EHD1 – EH domain containing 1, Equus caballus

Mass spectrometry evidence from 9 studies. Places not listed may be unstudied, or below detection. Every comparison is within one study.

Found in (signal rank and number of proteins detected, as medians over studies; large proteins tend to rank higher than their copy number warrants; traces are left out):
* right ventricle [rank 420 of 4600 (1 study)]
* myofibroblasts [rank 370 of 3200 (1 study)]
* seminal plasma [rank 200 of 550 (1 study)]
* yolk sac fluid [rank 250 of 660 (1 study)]
* left atrium [rank 710 of 3100 (3 studies, 500 to 1200)]
* left ventricle [rank 790 of 3600 (2 studies, 400 to 1200)]
* right atrium [rank 1100 of 3900 (2 studies, 530 to 1600)]
* deep digital flexor tendon [rank 1100 of 3900 (1 study)]
* superficial digital flexor tendon [rank 1200 of 4600 (1 study)]
* common digital extensor tendon [rank 1200 of 3800 (1 study)]
* endometrium [rank 970 of 2000 (1 study)]
* articular cartilage [rank 1400 of 3000 (1 study)]